**MOS4 – Pre-mRNA-splicing factor SPF27 homolog, Arabidopsis thaliana**

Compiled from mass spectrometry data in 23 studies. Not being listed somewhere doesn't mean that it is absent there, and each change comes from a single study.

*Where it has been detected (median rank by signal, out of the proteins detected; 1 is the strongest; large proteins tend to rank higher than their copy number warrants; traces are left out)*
* shoot [rank 740 of 4400 (3 studies, 130 to 2800)]
* embryo [rank 920 of 1900 (1 study)]
* root [rank 1900 of 6600 (3 studies, 820 to 2600)]
* whole plant [rank 2100 of 8500 (2 studies, 1400 to 2900)]
* mature pollen [rank 1700 of 3700 (1 study)]
* seedling [rank 2600 of 5000 (8 studies, middle half 2100 to 3100)]
* cell suspension culture [rank 2900 of 4800 (1 study)]
* seed [rank 4900 of 7800 (1 study)]

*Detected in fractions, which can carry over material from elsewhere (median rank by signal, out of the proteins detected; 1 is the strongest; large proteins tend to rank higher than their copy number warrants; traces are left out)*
* leaf nuclei, nuclear extract [rank 280 of 1600 (1 study)]

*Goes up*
* 72 h white light vs 0 h (etiolated) — whole seedlings of Arabidopsis thaliana Col-0 grown 3 days in the dark — 1.5x (n=3)
* 96 h white light vs 0 h (etiolated) — whole seedlings of Arabidopsis thaliana Col-0 grown 3 days in the dark — 1.6x (n=3)

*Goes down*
* Cvi-0 vs Col-0, imbibed seeds, monosomal fraction — seeds of Arabidopsis thaliana accession Cvi-0 vs seeds of Arabidopsis thaliana accession Col-0 — 3.5x (n=3)
* Cvi-0 vs Col-0, imbibed seeds, polysomal fraction — seeds of Arabidopsis thaliana accession Cvi-0 vs seeds of Arabidopsis thaliana accession Col-0 — 2.3x (n=3)
* carbon starvation vs control with carbon — Arabidopsis thaliana Col-0 plants — 2.1x (n=4)
* nitrogen starvation vs control with nitrogen — Arabidopsis thaliana Col-0 plants — 1.9x (n=4)
* carbon starvation vs control with carbon, in atg5 knockout — Arabidopsis thaliana plants — 2.8x (n=4)
* nitrogen starvation vs control with nitrogen, in atg5 knockout — Arabidopsis thaliana plants — 2.2x (n=4); this study has 4 more such comparisons

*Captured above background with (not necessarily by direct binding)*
* GBPL3-TurboID-3HA pull-down vs wild-type control pull-down — streptavidin pull-downs from biotin-treated 7-day-old Arabidopsis thaliana seedlings — 4.1x (n=2)
* ACINUS-TurboID vs TurboID-YFP control — streptavidin pull-downs from 10-day-old Arabidopsis thaliana seedlings — 7.4x (n=3)
* PININ-TurboID vs TurboID-YFP control — streptavidin pull-downs from 10-day-old Arabidopsis thaliana seedlings — quantified only in PININ-TurboID (n=3)
* SR45-TurboID vs TurboID-YFP control — streptavidin pull-downs from 10-day-old Arabidopsis thaliana seedlings — 18x (n=3)
* ACINUS-VENUS-TurboID pull-down vs YFP-TurboID control pull-down — anti-GFP pull-downs from total extracts of 10-day-old Arabidopsis thaliana seedlings — 6.2x (n=3)
* ACINUS-VENUS-TurboID pull-down vs YFP-TurboID control pull-down — anti-GFP pull-downs from nucleus-enriched extracts of 10-day-old Arabidopsis thaliana seedlings — quantified only in ACINUS bait (n=3)